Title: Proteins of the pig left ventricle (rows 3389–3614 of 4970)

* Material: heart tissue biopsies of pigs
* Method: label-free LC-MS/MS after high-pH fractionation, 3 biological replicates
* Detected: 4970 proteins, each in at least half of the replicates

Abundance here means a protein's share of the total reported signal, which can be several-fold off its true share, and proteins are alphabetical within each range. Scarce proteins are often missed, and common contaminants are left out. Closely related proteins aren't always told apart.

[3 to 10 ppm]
ATP-binding cassette, sub-family C (CFTR/MRP), member 9 (ABCC9); ABI family, member 3 (NESH) binding protein (ABI3BP); Disintegrin and metalloproteinase domain-containing protein 10 (ADAM10); Sus scrofa activity-dependent neuroprotector homeobox (ADNP), mRNA. (ADNP); AT hook containing transcription factor 1 (AHCTF1); Anoctamin (ANO10); Apolipoprotein M (APOM); Rho GTPase activating protein 25 (ARHGAP25); armadillo repeat containing 6 (ARMC6); arsenite methyltransferase (AS3MT); autophagy related 16-like 1 (S. cerevisiae) (ATG16L1); Protein ATP1B4 (ATP1B4); Sus scrofa ataxin 3 (ATXN3), mRNA. (ATXN3); BCL2-antagonist/killer 1 (BAK1); biorientation of chromosomes in cell division 1-like 1 (BOD1L1).
bromodomain containing 3 (BRD3); chromosome 19 open reading frame 53 (C19orf53); complement component 1, q subcomponent, C chain (C1QC); Uncharacterized protein (CACNA1C); calcium binding and coiled-coil domain 1 (CALCOCO1); chromosome 9 open reading frame 41 (CARNMT1); calcium/calmodulin-dependent serine protein kinase (MAGUK family) (CASK); carbonyl reductase 3 (CBR3); cyclin Y (CCNY); CD109 molecule (CD109); Uncharacterized protein (CDC73); Sus scrofa cyclin-dependent kinase 9 (CDK9), mRNA. (CDK9); complement factor properdin (CFP); cytosolic iron-sulfur assembly component 1 (CIAO1); CCR4-NOT transcription complex, subunit 3 (CNOT3).
CCR4-NOT transcription complex, subunit 4 (CNOT4); coatomer protein complex, subunit zeta 2 (COPZ2); cytochrome c oxidase assembly homolog 15 (yeast) (COX15); COX16 cytochrome c oxidase assembly homolog (S. cerevisiae) (COX16); carboxypeptidase N, polypeptide 2 (CPN2); Sus scrofa cytokine receptor-like factor 3 (CRLF3), mRNA. (CRLF3); CREB regulated transcription coactivator 1 (CRTC1); casein kinase 1, epsilon (CSNK1E); cardiotrophin 1 (CTF1); CTR9, Paf1/RNA polymerase II complex component (CTR9); CWC15 spliceosome-associated protein (CWC15); CWF19-like 1, cell cycle control (S. pombe) (CWF19L1); DnaJ (Hsp40) homolog, subfamily C, member 10 (DNAJC10); DNAJC2; Sus scrofa dolichyl-phosphate mannosyltransferase polypeptide 1, catalytic subunit (DPM1), mRNA. (DPM1).
dihydropyrimidine dehydrogenase (DPYD); Down syndrome critical region gene 3 (DSCR3); endothelin converting enzyme 1 (ECE1); Uncharacterized protein (EFL1); Uncharacterized protein (EHBP1L1); tumor suppressing subtransferable candidate 1 (EIPR1); engulfment and cell motility 1 (ELMO1); endonuclease domain containing 1 (ENDOD1); peptidylprolyl isomerase E (cyclophilin E) (ENSSSCG00000003664); Sus scrofa adenylate kinase 3-like 1 (AK3L1), nuclear gene encoding mitochondrial protein, mRNA. (ENSSSCG00000003808); guanine nucleotide binding protein (G protein), gamma 10 (ENSSSCG00000005462); microtubule associated tumor suppressor candidate 2 (ENSSSCG00000009323); ENSSSCG00000011115; ENSSSCG00000011329; Uncharacterized protein (ENSSSCG00000011725).
ENSSSCG00000011993; mediator complex subunit 17 (ENSSSCG00000014949); Uncharacterized protein (ENSSSCG00000015404); ENSSSCG00000015902; Uncharacterized protein (ENSSSCG00000017928); myeloid leukemia factor 1 (ENSSSCG00000020919); eukaryotic translation initiation factor 4B (ENSSSCG00000021278); transmembrane protein 223 (ENSSSCG00000021431); translocase of outer mitochondrial membrane 6 homolog (yeast) (ENSSSCG00000022234); Uncharacterized protein (ENSSSCG00000022367); Uncharacterized protein (ENSSSCG00000023425); Uncharacterized protein (ENSSSCG00000023496); ENSSSCG00000023560; Uncharacterized protein (ENSSSCG00000023884); Uncharacterized protein (ENSSSCG00000024838).
pyruvate dehydrogenase phosphatase regulatory subunit (ENSSSCG00000025121); deoxyuridine triphosphatase (ENSSSCG00000026096); Uncharacterized protein (ENSSSCG00000026518); Uncharacterized protein (ENSSSCG00000026732); ENSSSCG00000027046; dipeptidyl-peptidase 7 (ENSSSCG00000027350); Uncharacterized protein (ENSSSCG00000027699); Uncharacterized protein (ENSSSCG00000027764); Protein phosphatase 1 (ENSSSCG00000028347); Uncharacterized protein (ENSSSCG00000029066); Uncharacterized protein (ENSSSCG00000029421); Uncharacterized protein (ENSSSCG00000030205); Uncharacterized protein (ENSSSCG00000030243); ENSSSCG00000030512; mitochondrial amidoxime reducing component 1 (ENSSSCP00000011544).
coagulation factor X (F10); fms-related tyrosine kinase 1 (FLT1); formin-like 1 (FMNL1); folate receptor 2 (FOLR2); FAD-dependent oxidoreductase domain containing 1 (FOXRED1); fucose-1-phosphate guanylyltransferase (FPGT); frizzled-related protein (FRZB); fucosidase, alpha-L- 1, tissue (FUCA1); GRB2-associated binding protein 1 (GAB1); GA binding protein transcription factor, beta subunit 1 (GABPB1); glutamate-cysteine ligase, catalytic subunit (GCLC); G kinase anchoring protein 1 (GKAP1); guanine nucleotide binding protein (G protein), beta polypeptide 1-like (GNB1L); adrenergic, beta, receptor kinase 1 (GRK2); G protein-coupled receptor kinase 5 (GRK5).
gasdermin D (GSDMD); general transcription factor IIIC, polypeptide 1, alpha 220kDa (GTF3C1); guanylate cyclase soluble subunit alpha-3 (GUCY1A3); GUF1 GTPase homolog (S. cerevisiae) (GUF1); histone deacetylase 2 (HDAC2); histone deacetylase 4 (HDAC4); HSPA (heat shock 70kDa) binding protein, cytoplasmic cochaperone 1 (HSPBP1); Sus scrofa inositol monophosphatase domain containing 1 (IMPAD1), mRNA. (IMPAD1); Uncharacterized protein (IQGAP2); KIF1BP; Sus scrofa karyopherin alpha 1 (importin alpha 5) (KPNA1), mRNA. (KPNA1); lysosomal-associated membrane protein 2 (LAMP2); La ribonucleoprotein domain family, member 4 (LARP4); Sus scrofa lipase, hormone-sensitive (LIPE), mRNA. (LIPE); Sus scrofa microtubule-associated protein 1 light chain 3 beta (MAP1LC3B), mRNA. (MAP1LC3B).
Uncharacterized protein (MEF2D); Uncharacterized protein (MEPCE); mutL homolog 3 (MLH3); Neprilysin (MME); myeloperoxidase (MPO); mannose receptor, C type 1 (MRC1); mitochondrial ribosomal protein L35 (MRPL35); mitochondrial ribosomal protein L52 (MRPL52); ATP synthase F(0) complex subunit a (MT-ATP6); mitochondrial tRNA translation optimization 1 (MTO1); N(alpha)-acetyltransferase 35, NatC auxiliary subunit (NAA35); N-acylethanolamine acid amidase (NAAA); Sus scrofa N-acetylgalactosaminidase, alpha- (NAGA), mRNA. (NAGA); Uncharacterized protein (NAV1); Uncharacterized protein (NFKB2).
nudix (nucleoside diphosphate linked moiety X)-type motif 12 (NUDT12); OMA1 zinc metallopeptidase (OMA1); oxysterol binding protein-like 1A (OSBPL1A); PALM2; poly (ADP-ribose) polymerase family, member 3 (PARP3); protein associated with topoisomerase II homolog 1 (yeast) (PATL1); peroxisomal trans-2-enoyl-CoA reductase (PECR); peptidoglycan recognition protein 1 (PGLYRP1); phosphatidylinositol 4-kinase type 2 alpha (PI4K2A); phospholipase A2, group IVA (cytosolic, calcium-dependent) (PLA2G4A); phospholipase B domain containing 2 (PLBD2); peptidase M20 domain containing 1 (PM20D1); polynucleotide kinase 3-phosphatase (PNKP); pinin, desmosome associated protein (PNN); polymerase (RNA) II (DNA directed) polypeptide E, 25kDa (POLR2E).
Uncharacterized protein (POM121C); peptidylprolyl isomerase (cyclophilin)-like 3 (PPIL3); periplakin (PPL); PPP1R13B; protein phosphatase 1, regulatory subunit 21 (PPP1R21); protein phosphatase 1, regulatory subunit 3G (PPP1R3G); PPP3CA; PTC7 protein phosphatase homolog (S. cerevisiae) (PPTC7); Sus scrofa protein kinase, AMP-activated, gamma 1 non-catalytic subunit (PRKAG1), mRNA. (PRKAG1); protein kinase C, delta (PRKCD); Uncharacterized protein (PTBP2); peptidyl-tRNA hydrolase 1 homolog (S. cerevisiae) (PTRH1); pumilio RNA-binding family member 2 (PUM2); PUS7; RAB23, member RAS oncogene family (RAB23).
Uncharacterized protein (RABGAP1L); Uncharacterized protein (RALGAPB); Ran GTPase activating protein 1 (RANGAP1); RAS guanyl releasing protein 2 (calcium and DAG-regulated) (RASGRP2); retinoblastoma binding protein 6 (RBBP6); RNA binding motif protein 17 (RBM17); RNA binding protein with multiple splicing 2 (RBPMS2); ribonuclease, RNase A family, 4 (RNASE4); ribosomal protein S6 kinase, 70kDa, polypeptide 2 (RPS6KB2); SR-related CTD-associated factor 4 (SCAF4); SR-related CTD-associated factor 8 (SCAF8); sodium channel, voltage-gated, type V, alpha subunit (SCN5A); secernin 2 (SCRN2); SEC24 family member A (SEC24A); SUMO/sentrin specific peptidase family member 8 (SENP8).
Uncharacterized protein (SEPSECS); serpin peptidase inhibitor, clade A (alpha-1 antiproteinase, antitrypsin), member 5 (SERPINA5); SET domain containing 9 (SETD9); sideroflexin 3 (SFXN3); sarcoglycan, epsilon (SGCE); soc-2 suppressor of clear homolog (C. elegans) (SHOC2); Sus scrofa solute carrier family 9 (sodium/hydrogen exchanger), member 1 (SLC9A1), mRNA. (SLC9A1); Uncharacterized protein (SLTM); Uncharacterized protein (SMAD5); SNAP-associated protein (SNAPIN); Uncharacterized protein (SORBS3); steroid receptor RNA activator 1 (SRA1); spermatid perinuclear RNA binding protein (STRBP); SURP and G patch domain containing 2 (SUGP2); symplekin (SYMPK).
TAO kinase 3 (TAOK3); TatD DNase domain containing 3 (TATDN3); TBC1 domain family, member 5 (TBC1D5); TBX20; tubulin folding cofactor E-like (TECTA); THO complex 3 (THOC3); translocase of inner mitochondrial membrane 22 homolog (yeast) (TIMM22); Uncharacterized protein (TMEM119); Uncharacterized protein (TMEM201); store-operated calcium entry-associated regulatory factor (TMEM66); TOR1AIP2; thiopurine S-methyltransferase (TPMT); Sus scrofa TRM1 tRNA methyltransferase 1 homolog (S. cerevisiae) (TRMT1), mRNA. (TRMT1); tissue specific transplantation antigen P35B (TSTA3); taxilin gamma (TXLNG).
UDP-N-acetylglucosamine pyrophosphorylase 1 (UAP1); ubiquitin-conjugating enzyme E2H (UBE2H); ubiquitin-conjugating enzyme E2Z (UBE2Z); ubiquitination factor E4A (UBE4A); unc-45 homolog A (C. elegans) (UNC45A); ubiquitin specific peptidase 19 (USP19); Uncharacterized protein (VAC14); vesicle-associated membrane protein 8 (VAMP8); WASHC4; WD repeat domain 18 (WDR18); WD repeat domain 33 (WDR33); WD repeat domain 48 (WDR48); exportin 7 (XPO7); X-ray repair complementing defective repair in Chinese hamster cells 6 (XRCC6); zinc fingers and homeoboxes 2 (ZHX2).
ZPR1 zinc finger (ZPR1).